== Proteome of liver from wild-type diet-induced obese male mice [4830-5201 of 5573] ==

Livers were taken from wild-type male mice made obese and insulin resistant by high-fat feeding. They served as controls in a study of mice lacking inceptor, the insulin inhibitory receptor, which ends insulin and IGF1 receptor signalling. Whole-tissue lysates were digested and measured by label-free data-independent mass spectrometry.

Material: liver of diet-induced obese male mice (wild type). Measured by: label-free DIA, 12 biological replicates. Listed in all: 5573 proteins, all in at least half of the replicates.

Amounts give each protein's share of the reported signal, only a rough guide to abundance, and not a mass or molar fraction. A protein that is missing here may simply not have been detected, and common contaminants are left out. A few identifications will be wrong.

Gene,Description,Abundance (ppm),Seen in
Kifbp,KIF-binding protein,5.4,7/12
Rpap1,RNA polymerase II-associated protein 1,5.4,8/12
Ube3b,Ubiquitin-protein ligase E3B,5.3,7/12
Fermt3,Fermitin family homolog 3,5.3,6/12
Rnf149,E3 ubiquitin-protein ligase RNF149,5.3,8/12
Lzic,Protein LZIC,5.3,8/12
Tmem63b,Mechanosensitive cation channel TMEM63B,5.3,7/12
Vcam1,Vascular cell adhesion protein 1,5.3,8/12
Ttc7b,Tetratricopeptide repeat protein 7B,5.3,7/12
Pi4k2a,Phosphatidylinositol 4-kinase type 2-alpha,5.3,9/12
Poglut3,Protein O-glucosyltransferase 3,5.3,8/12
Smarca4,SWI/SNF-related matrix-associated actin-dependent regulator of chromatin subfamily A member 4,5.3,8/12
Sdc3,Syndecan-3,5.3,6/12
Snx33,Sorting nexin-33,5.3,6/12
Rpia,Ribose-5-phosphate isomerase,5.3,11/12
Rcc1l,RCC1-like G exchanging factor-like protein,5.3,6/12
Bop1,Ribosome biogenesis protein BOP1,5.3,6/12
Isy1,Pre-mRNA-splicing factor ISY1 homolog,5.2,10/12
Exd2,Exonuclease 3'-5' domain-containing protein 2,5.2,9/12
Tafazzin,Tafazzin,5.2,10/12
Dock6,Dedicator of cytokinesis protein 6,5.2,9/12
Trim3,Tripartite motif-containing protein 3,5.2,9/12
Adcy6,Adenylate cyclase type 6,5.2,8/12
Nudt16l1,Tudor-interacting repair regulator protein,5.2,8/12
Ccdc6,Coiled-coil domain-containing protein 6,5.2,12/12
Nsrp1,Nuclear speckle splicing regulatory protein 1,5.2,10/12
Ncor1,Nuclear receptor corepressor 1,5.2,11/12
Sh3bp2,SH3 domain-binding protein 2,5.2,11/12
Galns,N-acetylgalactosamine-6-sulfatase,5.2,6/12
Cadm4,Cell adhesion molecule 4,5.2,6/12
Trim21,E3 ubiquitin-protein ligase TRIM21,5.2,7/12
Ctc1,CST complex subunit CTC1,5.2,7/12
Ppm1l,Protein phosphatase 1L,5.1,7/12
Riox2,Ribosomal oxygenase 2,5.1,8/12
Cdc42ep4,Cdc42 effector protein 4,5.1,7/12
App,Amyloid-beta precursor protein,5.1,9/12
Anapc1,Anaphase-promoting complex subunit 1,5.1,9/12
Wipi1,WD repeat domain phosphoinositide-interacting protein 1,5.1,6/12
Vps13b,Intermembrane lipid transfer protein VPS13B,5.1,8/12
Tacc1,Transforming acidic coiled-coil-containing protein 1,5.1,11/12
Lig3,"Isoform of P97386, DNA ligase",5.1,10/12
Mapk8,Mitogen-activated protein kinase 8,5.1,9/12
Cldnd1,Claudin domain-containing protein 1,5.1,7/12
Thoc5,THO complex subunit 5 homolog,5.1,8/12
Zswim8,Zinc finger SWIM domain-containing protein 8,5.1,7/12
Copz2,Coatomer subunit zeta-2,5.1,8/12
Ghdc,GH3 domain-containing protein,5.1,9/12
Prxl2c,Peroxiredoxin-like 2C,5,10/12
Map4k3,Mitogen-activated protein kinase kinase kinase kinase 3,5,8/12
Ikbkb,Inhibitor of nuclear factor kappa-B kinase subunit beta,5,7/12
Lratd2,LRAT domain-containing 1,5,6/12
MGI:2385132,Splicing factor C9orf78 homolog,5,8/12
Ythdf2,YTH domain-containing family protein 2,5,10/12
Dmap1,DNA methyltransferase 1-associated protein 1,5,8/12
Efemp1,EGF-containing fibulin-like extracellular matrix protein 1,5,6/12
Champ1,Chromosome alignment-maintaining phosphoprotein 1,5,9/12
Reps1,RalBP1-associated Eps domain-containing protein 1,5,10/12
Dgkq,Diacylglycerol kinase theta,5,9/12
Dpt,Dermatopontin,5,6/12
Ifit3,Interferon-induced protein with tetratricopeptide repeats 3,4.9,8/12
Egln1,Egl nine homolog 1,4.9,9/12
Cbl,E3 ubiquitin-protein ligase CBL,4.9,8/12
Rab30,Ras-related protein Rab-30,4.9,6/12
Rab35,Ras-related protein Rab-35,4.9,7/12
Alpl,"Alkaline phosphatase, tissue-nonspecific isozyme",4.9,8/12
Arid2,AT-rich interactive domain-containing protein 2,4.9,10/12
Esam,Endothelial cell-selective adhesion molecule,4.9,8/12
Uqcc4,Ubiquinol-cytochrome c reductase complex assembly factor 4,4.9,6/12
Foxp1,"Isoform of P58462, Fork-head domain-containing protein",4.9,10/12
Spag7,Sperm-associated antigen 7,4.9,9/12
Tbc1d22a,TBC1 domain family member 22A,4.9,7/12
Tsc2,"Isoform of Q61037, Rap-GAP domain-containing protein",4.9,9/12
Med9,Mediator of RNA polymerase II transcription subunit 9,4.9,7/12
Smg1,Serine/threonine-protein kinase SMG1,4.9,7/12
Afg2a,ATPase family gene 2 protein homolog A,4.9,7/12
Tmtc3,Protein O-mannosyl-transferase TMTC3,4.9,10/12
Ttc39b,Tetratricopeptide repeat protein 39B,4.9,6/12
Timp3,Metalloproteinase inhibitor 3,4.8,7/12
Hgfac,Hepatocyte growth factor activator serine protease,4.8,8/12
Smchd1,Structural maintenance of chromosomes flexible hinge domain-containing protein 1,4.8,7/12
Gvin1,Interferon-induced very large GTPase 1,4.8,9/12
Snrpb2,U2 small nuclear ribonucleoprotein B'',4.8,7/12
Bhmt2,S-methylmethionine--homocysteine S-methyltransferase BHMT2,4.8,7/12
Crtc1,CREB-regulated transcription coactivator 1,4.8,7/12
Slc16a7,Monocarboxylate transporter 2,4.8,9/12
Tomm20,Mitochondrial import receptor subunit TOM20 homolog,4.8,8/12
Rnf40,"Isoform of Q3U319, E3 ubiquitin protein ligase",4.8,9/12
C1rl,Complement C1r subcomponent-like protein,4.8,6/12
Upf3b,Smg4_UPF3 domain-containing protein,4.8,8/12
Cebpz,CCAAT/enhancer-binding protein zeta,4.8,8/12
Bco1,"Beta,beta-carotene 15,15'-dioxygenase",4.8,8/12
Cd2bp2,CD2 antigen cytoplasmic tail-binding protein 2,4.8,8/12
Serpine2,Glia-derived nexin,4.8,8/12
Sparc,SPARC,4.8,10/12
Tgfbrap1,Transforming growth factor-beta receptor-associated protein 1,4.8,8/12
Gatb,"Glutamyl-tRNA(Gln) amidotransferase subunit B, mitochondrial",4.8,7/12
Zfyve27,Protrudin,4.8,9/12
Adgrl2,Adhesion G protein-coupled receptor L2,4.8,8/12
Smg7,Nonsense-mediated mRNA decay factor SMG7,4.8,7/12
Zcchc8,Zinc finger CCHC domain-containing protein 8,4.8,8/12
Pggt1b,Geranylgeranyl transferase type-1 subunit beta,4.7,6/12
Iap,IgE-binding protein,4.7,9/12
Itprid2,Protein ITPRID2,4.7,10/12
Lmbrd2,G-protein coupled receptor-associated protein LMBRD2,4.7,8/12
Bms1,Bms1-type G domain-containing protein,4.7,9/12
Myom1,Myomesin-1,4.7,8/12
Ndufaf5,"Arginine-hydroxylase NDUFAF5, mitochondrial",4.7,8/12
Otud7b,OTU domain-containing protein 7B,4.7,10/12
Mt1,Metallothionein-1,4.7,10/12
Hycc2,Hyccin 2,4.7,8/12
Arrb1,Beta-arrestin-1,4.7,8/12
Igkv6-13,Ig-like domain-containing protein,4.7,7/12
Wwp2,NEDD4-like E3 ubiquitin-protein ligase WWP2,4.7,9/12
Ubxn4,UBX domain-containing protein 4,4.7,10/12
Clcn7,H(+)/Cl(-) exchange transporter 7,4.7,6/12
Pdcd2,Programmed cell death protein 2,4.6,9/12
Pik3ca,"Phosphatidylinositol 4,5-bisphosphate 3-kinase catalytic subunit alpha isoform",4.6,10/12
Taf7,Transcription initiation factor TFIID subunit 7,4.6,7/12
Tom1l2,TOM1-like protein 2,4.6,9/12
Sh3d19,SH3 domain-containing protein 19,4.6,11/12
Znf706,Zinc finger protein 706,4.6,6/12
Snx24,Sorting nexin-24,4.6,8/12
Cog6,"Isoform of Q8R3I3, Conserved oligomeric Golgi complex subunit 6",4.6,6/12
Fam171b,Protein FAM171B,4.6,6/12
Aars2,"Alanine--tRNA ligase, mitochondrial",4.6,9/12
Znf655,Zinc finger protein 655,4.6,11/12
Cc2d1a,Coiled-coil and C2 domain-containing protein 1A,4.6,7/12
Kpna6,Importin subunit alpha-7,4.6,8/12
Oma1,"Metalloendopeptidase OMA1, mitochondrial",4.6,7/12
Slc44a2,Choline transporter-like protein 2,4.6,9/12
Bicd2,Protein bicaudal D homolog 2,4.6,7/12
Washc1,WASH complex subunit 1,4.6,12/12
Enpp2,Autotaxin,4.6,6/12
Fbxl4,F-box/LRR-repeat protein 4,4.6,6/12
Dpp8,Dipeptidyl peptidase 8,4.5,8/12
Rnf20,E3 ubiquitin-protein ligase BRE1A,4.5,12/12
Stk11,Serine/threonine-protein kinase STK11,4.5,7/12
Bcam,Basal cell adhesion molecule,4.5,8/12
Ppil4,Peptidyl-prolyl cis-trans isomerase-like 4,4.5,7/12
Nckap1l,Nck-associated protein 1-like,4.5,10/12
Dock5,Dedicator of cytokinesis protein 5,4.5,7/12
Mroh1,Maestro heat-like repeat-containing protein family member 1,4.5,8/12
Tbl1x,F-box-like/WD repeat-containing protein TBL1X,4.5,9/12
Hk3,Hexokinase-3,4.5,6/12
Nfkb1,Nuclear factor NF-kappa-B p105 subunit,4.5,6/12
Tfe3,Transcription factor E3,4.5,8/12
Golt1b,Vesicle transport protein GOT1B,4.5,8/12
Anapc4,Anaphase-promoting complex subunit 4,4.5,7/12
Prmt9,Protein arginine N-methyltransferase 9,4.5,9/12
Lama2,Laminin subunit alpha-2,4.5,8/12
Slc17a2,Sodium-dependent phosphate transport protein 3,4.5,9/12
Prpf18,Pre-mRNA-splicing factor 18,4.5,9/12
Wdr6,tRNA (34-2'-O)-methyltransferase regulator WDR6,4.5,9/12
Wdr7,WD repeat-containing protein 7,4.5,6/12
F11,Coagulation factor XI,4.5,6/12
Pex13,Peroxisomal membrane protein PEX13,4.5,9/12
Ints6,Integrator complex subunit 6,4.5,9/12
Tor3a,Torsin-3A,4.5,9/12
Wipf3,WAS/WASL-interacting protein family member 3,4.5,9/12
Zfyve19,Abscission/NoCut checkpoint regulator,4.4,11/12
Med14,Mediator of RNA polymerase II transcription subunit 14,4.4,7/12
Chchd4,Mitochondrial intermembrane space import and assembly protein 40,4.4,10/12
Msto1,Protein misato homolog 1,4.4,8/12
Pitpnm2,Membrane-associated phosphatidylinositol transfer protein 2,4.4,6/12
Triobp,TRIO and F-actin-binding protein,4.4,9/12
Vezt,"Isoform of Q3ZK22, Vezatin",4.4,7/12
Scamp2,Secretory carrier-associated membrane protein 2,4.4,6/12
Osbpl2,Oxysterol-binding protein-related protein 2,4.4,7/12
Mapk14,Mitogen-activated protein kinase 14,4.4,8/12
Commd6,COMM domain-containing protein 6,4.4,7/12
Tmem38b,Trimeric intracellular cation channel type B,4.4,9/12
Cnnm3,Metal transporter CNNM3,4.4,9/12
Oas1a,2'-5'-oligoadenylate synthase 1A,4.4,6/12
Lrig1,Leucine-rich repeats and immunoglobulin-like domains protein 1,4.4,10/12
Rap2c,Ras-related protein Rap-2c,4.4,7/12
Abl2,Tyrosine-protein kinase ABL2,4.4,7/12
Mtr,Methionine synthase,4.4,10/12
Pld1,Phospholipase D1,4.3,8/12
Coa6,Cytochrome c oxidase assembly factor 6 homolog,4.3,7/12
Mars2,"Methionine--tRNA ligase, mitochondrial",4.3,8/12
Ahsa2,Activator of 90 kDa heat shock protein ATPase homolog 2,4.3,7/12
Pdp1,"[Pyruvate dehydrogenase [acetyl-transferring]]-phosphatase 1, mitochondrial",4.3,8/12
Enpp6,Glycerophosphocholine cholinephosphodiesterase ENPP6,4.3,9/12
Parp4,Protein mono-ADP-ribosyltransferase PARP4,4.3,9/12
Ccdc141,Coiled-coil domain-containing protein 141,4.3,6/12
Bloc1s2,Biogenesis of lysosome-related organelles complex 1 subunit 2,4.3,7/12
Cd9,CD9 antigen,4.3,6/12
Anapc5,Anaphase-promoting complex subunit 5,4.3,7/12
Chtop,Chromatin target of PRMT1 protein,4.3,6/12
Arid5b,AT-rich interactive domain-containing protein 5B,4.3,8/12
Chmp1b1,Charged multivesicular body protein 1B1,4.3,8/12
Nol8,Nucleolar protein 8,4.3,10/12
Ppih,Peptidyl-prolyl cis-trans isomerase H,4.3,10/12
Pde4dip,"Isoform of Q80YT7, Olduvai domain-containing protein",4.2,11/12
Aldh18a1,Delta-1-pyrroline-5-carboxylate synthase,4.2,7/12
F7,Coagulation factor VII,4.2,6/12
Ufsp1,Ufm1-specific protease 1,4.2,6/12
Med15,Mediator of RNA polymerase II transcription subunit 15,4.2,6/12
Grcc10,Protein C10,4.2,7/12
Erbb3,Receptor tyrosine-protein kinase erbB-3,4.2,9/12
Eng,Endoglin,4.2,7/12
Atp8a1,Phospholipid-transporting ATPase IA,4.2,8/12
Syf2,Pre-mRNA-splicing factor SYF2,4.2,9/12
Ints7,Integrator complex subunit 7,4.2,7/12
Rin3,Ras and Rab interactor 3,4.2,9/12
Ablim3,Actin-binding LIM protein 3,4.1,7/12
Gls,"Glutaminase kidney isoform, mitochondrial",4.1,10/12
Tiam2,Rho guanine nucleotide exchange factor TIAM2,4.1,8/12
Mlf2,Myeloid leukemia factor 2,4.1,9/12
Ago3,Protein argonaute-3,4.1,7/12
Cwc15,Spliceosome-associated protein CWC15 homolog,4.1,7/12
Cntfr,Ciliary neurotrophic factor receptor subunit alpha,4.1,7/12
Mtfr1,Mitochondrial fission regulator 1,4.1,9/12
Tfeb,Transcription factor EB,4.1,11/12
Slc25a35,Solute carrier family 25 member 35,4.1,7/12
Gsk3a,Glycogen synthase kinase-3 alpha,4.1,6/12
Ercc4,DNA repair endonuclease XPF,4.1,8/12
Aff4,AF4/FMR2 family member 4,4.1,8/12
Nrbp2,Nuclear receptor-binding protein 2,4.1,8/12
Zhx2,Zinc fingers and homeoboxes protein 2,4.1,8/12
Slc43a1,Large neutral amino acids transporter small subunit 3,4.1,7/12
Ttl,Tubulin--tyrosine ligase,4.1,7/12
Ptpn21,Tyrosine-protein phosphatase non-receptor type 21,4.1,6/12
Usp6nl,USP6 N-terminal-like protein,4.1,7/12
Ubl3,Ubiquitin-like protein 3,4.1,7/12
Fam241b,Protein FAM241B,4.1,6/12
Uprt,Uracil phosphoribosyltransferase homolog,4,10/12
Cdc73,Parafibromin,4,8/12
Smyd2,N-lysine methyltransferase SMYD2,4,8/12
Dlg3,Disks large homolog 3,4,10/12
Mrps11,Small ribosomal subunit protein uS11m,4,8/12
Osbpl3,Oxysterol-binding protein-related protein 3,4,8/12
Asb13,Ankyrin repeat and SOCS box protein 13,4,7/12
Rftn1,Raftlin,4,7/12
Arfgap3,ADP-ribosylation factor GTPase-activating protein 3,4,9/12
Kctd12b,BTB domain-containing protein,4,6/12
Slc4a7,"Isoform of Q8BTY2, Anion exchange protein",4,8/12
Smarce1,SWI/SNF-related matrix-associated actin-dependent regulator of chromatin subfamily E member 1,4,10/12
Ankib1,Ankyrin repeat and IBR domain-containing protein 1,4,7/12
Prox1,Prospero homeobox protein 1,4,10/12
Smim29,Small integral membrane protein 29,4,12/12
Fam120b,Constitutive coactivator of peroxisome proliferator-activated receptor gamma,4,8/12
Comtd1,Catechol O-methyltransferase domain-containing protein 1,4,8/12
Ccdc91,Coiled-coil domain-containing protein 91,4,6/12
Cdk7,Cyclin-dependent kinase 7,4,8/12
Tprg1l,Tumor protein p63-regulated gene 1-like protein,4,7/12
Dapk1,Death-associated protein kinase 1,4,10/12
Gabarapl2,Gamma-aminobutyric acid receptor-associated protein-like 2,4,7/12
Bag4,BAG family molecular chaperone regulator 4,4,8/12
Nrbp1,Nuclear receptor-binding protein,4,9/12
Stxbp6,"Isoform of Q8R3T5, V-SNARE coiled-coil homology domain-containing protein",4,10/12
Map3k2,Mitogen-activated protein kinase kinase kinase 2,4,7/12
Ccdc97,Coiled-coil domain-containing protein 97,3.9,8/12
Ggh,Gamma-glutamyl hydrolase,3.9,11/12
Igfbp7,Insulin-like growth factor-binding protein 7,3.9,8/12
Keap1,Kelch-like ECH-associated protein 1,3.9,7/12
Rabggtb,Geranylgeranyl transferase type-2 subunit beta,3.9,7/12
Card19,Caspase recruitment domain-containing protein 19,3.9,7/12
Erf,ETS domain-containing transcription factor ERF,3.8,6/12
Arhgap32,Rho GTPase-activating protein 32,3.8,11/12
Ankrd17,Ankyrin repeat domain-containing protein 17,3.8,7/12
Rps6kc1,Ribosomal protein S6 kinase delta-1,3.8,6/12
Rab12,Ras-related protein Rab-12,3.8,9/12
Col6a6,Collagen alpha-6(VI) chain,3.8,9/12
Zscan26,Zinc finger and SCAN domain-containing protein 26,3.8,9/12
Ppm1k,Protein phosphatase Mn(2+)-dependent 1K,3.8,6/12
Uvrag,UV radiation resistance-associated protein,3.8,8/12
Nbr1,"Isoform of P97432, Next to BRCA1 gene 1 protein",3.8,7/12
Fgd5,"FYVE, RhoGEF and PH domain-containing protein 5",3.8,6/12
P33monox,Putative monooxygenase p33MONOX,3.8,8/12
Tbl1xr1,F-box-like/WD repeat-containing protein TBL1XR1,3.8,10/12
Kif1a,"Isoform of P33173, Kinesin-like protein KIF1A",3.8,7/12
Dhrs13,Dehydrogenase/reductase SDR family member 13,3.8,10/12
Irak1,Interleukin-1 receptor-associated kinase 1,3.8,6/12
Asns,Asparagine synthetase [glutamine-hydrolyzing],3.8,8/12
Tspan31,Tetraspanin-31,3.8,8/12
Pdk4,"[Pyruvate dehydrogenase (acetyl-transferring)] kinase isozyme 4, mitochondrial",3.8,11/12
Rprd2,Regulation of nuclear pre-mRNA domain-containing protein 2,3.8,7/12
Usp32,Ubiquitin carboxyl-terminal hydrolase 32,3.8,7/12
Dpm3,Dolichol-phosphate mannosyltransferase subunit 3,3.7,8/12
Bcar1,Breast cancer anti-estrogen resistance protein 1,3.7,6/12
Eri3,ERI1 exoribonuclease 3,3.7,7/12
Mau2,MAU2 chromatid cohesion factor homolog,3.7,6/12
Ptp4a2,Protein tyrosine phosphatase type IVA 2,3.7,7/12
Nr1i3,Nuclear receptor subfamily 1 group I member 3,3.7,6/12
Daglb,Diacylglycerol lipase-beta,3.7,8/12
Smad5,Mothers against decapentaplegic homolog 5,3.7,7/12
Ogfod1,Prolyl 3-hydroxylase OGFOD1,3.7,9/12
Gmds,"GDP-mannose 4,6 dehydratase",3.7,8/12
Nubp1,Cytosolic Fe-S cluster assembly factor NUBP1,3.7,6/12
Dennd4a,DENN/MADD domain-containing 4A,3.7,9/12
Ipo11,Importin-11,3.7,7/12
Sun1,SUN domain-containing protein 1,3.7,10/12
Arhgap21,Rho GTPase-activating protein 21,3.7,10/12
Psat1,Phosphoserine aminotransferase,3.7,7/12
Nck2,Cytoplasmic protein NCK2,3.7,7/12
Slc66a2,Solute carrier family 66 member 2,3.7,6/12
Pglyrp2,N-acetylmuramoyl-L-alanine amidase,3.7,8/12
Usp34,Ubiquitin carboxyl-terminal hydrolase 34,3.7,7/12
Dctn5,Dynactin subunit 5,3.7,6/12
Sdf4,45 kDa calcium-binding protein,3.7,11/12
Ssh2,Protein phosphatase Slingshot homolog 2,3.7,6/12
Ash2l,Set1/Ash2 histone methyltransferase complex subunit ASH2,3.6,6/12
Mindy2,Ubiquitin carboxyl-terminal hydrolase MINDY-2,3.6,6/12
Gnl2,Nucleolar GTP-binding protein 2,3.6,6/12
Rrp7a,Ribosomal RNA-processing protein 7 homolog A,3.6,8/12
Prkce,Protein kinase C epsilon type,3.6,7/12
Zc3h4,"Isoform of Q6ZPZ3, Zinc finger CCCH domain-containing protein 4",3.6,9/12
Rab24,Ras-related protein Rab-24,3.6,9/12
Sash1,SAM and SH3 domain-containing protein 1,3.6,10/12
Lsm3,U6 snRNA-associated Sm-like protein LSm3,3.6,6/12
Avl9,Late secretory pathway protein AVL9 homolog,3.6,9/12
Cav1,Caveolin-1,3.6,7/12
Arl6,ADP-ribosylation factor-like protein 6,3.6,8/12
Terf2ip,Telomeric repeat-binding factor 2-interacting protein 1,3.6,7/12
D8Ertd738e,Leydig cell tumor 10 kDa protein homolog,3.6,7/12
Dock8,Dedicator of cytokinesis protein 8,3.6,7/12
Hspa12a,Heat shock 70 kDa protein 12A,3.5,7/12
Myo9b,Unconventional myosin-IXb,3.5,10/12
Fcn1,Ficolin-1,3.5,9/12
Ecd,Protein ecdysoneless homolog,3.5,6/12
Tnc,Tenascin,3.5,9/12
Pbrm1,Protein polybromo-1,3.5,6/12
Crtc3,CREB-regulated transcription coactivator 3,3.5,6/12
Cdk4,Cyclin-dependent kinase 4,3.5,6/12
Cuta,Protein CutA,3.5,6/12
Pop1,"Processing of 1, ribonuclease P/MRP family, (S. cerevisiae)",3.5,8/12
Ythdc2,3'-5' RNA helicase YTHDC2,3.5,8/12
Max,Protein max,3.5,10/12
Exoc3,Exocyst complex component 3,3.5,8/12
Septin6,Septin-6,3.5,6/12
Map4k2,Mitogen-activated protein kinase kinase kinase kinase 2,3.5,7/12
Sppl2a,Signal peptide peptidase-like 2A,3.5,8/12
Mtmr12,Myotubularin-related protein 12,3.4,7/12
Prmt7,Protein arginine N-methyltransferase 7,3.4,8/12
Pip4p1,"Type 1 phosphatidylinositol 4,5-bisphosphate 4-phosphatase",3.4,7/12
Hectd4,HECT domain-containing protein,3.4,10/12
Alkbh8,tRNA (carboxymethyluridine(34)-5-O)-methyltransferase ALKBH8,3.4,8/12
Nsun6,tRNA (cytosine(72)-C(5))-methyltransferase NSUN6,3.4,10/12
Rnf13,E3 ubiquitin-protein ligase RNF13,3.4,7/12
Tecpr1,Tectonin beta-propeller repeat-containing protein 1,3.4,7/12
Dnm2,Dynamin-2,3.4,7/12
Igkv2-137,Ig kappa chain V-II region 7S34.1,3.4,6/12
Add2,Beta-adducin,3.4,8/12
Slc27a1,Long-chain fatty acid transport protein 1,3.4,9/12
Ddx41,Probable ATP-dependent RNA helicase DDX41,3.4,8/12
Cc2d1b,Coiled-coil and C2 domain-containing protein 1B,3.4,7/12
Inpp5a,Inositol polyphosphate-5-phosphatase A,3.4,8/12
Snrk,SNF-related serine/threonine-protein kinase,3.4,7/12
Ppp4c,Serine/threonine-protein phosphatase 4 catalytic subunit,3.4,7/12
Tsc22d2,TSC22 domain family protein 2,3.4,8/12
Tp53bp1,TP53-binding protein 1,3.4,8/12
Ranbp9,Ran-binding protein 9,3.3,8/12
Tnfaip8,Tumor necrosis factor alpha-induced protein 8,3.3,7/12
Taok2,Serine/threonine-protein kinase TAO2,3.3,8/12
Herpud1,Homocysteine-responsive endoplasmic reticulum-resident ubiquitin-like domain member 1 protein,3.3,10/12
Shroom1,Protein Shroom1,3.3,7/12
Pik3r2,Phosphatidylinositol 3-kinase regulatory subunit beta,3.3,8/12
Csnk1g2,Casein kinase I isoform gamma-2,3.3,6/12
Dnase2b,Deoxyribonuclease-2-beta,3.3,6/12
D3Ertd751e,UPF0462 protein C4orf33 homolog,3.3,7/12
Adap2,Arf-GAP with dual PH domain-containing protein 2,3.3,7/12
Itga7,Integrin alpha-7,3.3,8/12
Exog,"Nuclease EXOG, mitochondrial",3.3,8/12
Rabgap1l,Rab GTPase-activating protein 1-like,3.3,11/12
Myo1f,Unconventional myosin-If,3.3,7/12
Elmo2,Engulfment and cell motility protein 2,3.3,8/12
Evl,Ena/VASP-like protein,3.3,9/12
Papola,Poly(A) polymerase alpha,3.2,6/12
Naa40,N-alpha-acetyltransferase 40,3.2,7/12
Rgp1,RAB6A-GEF complex partner protein 2,3.2,9/12
Fam8a1,RDD domain-containing protein,3.2,8/12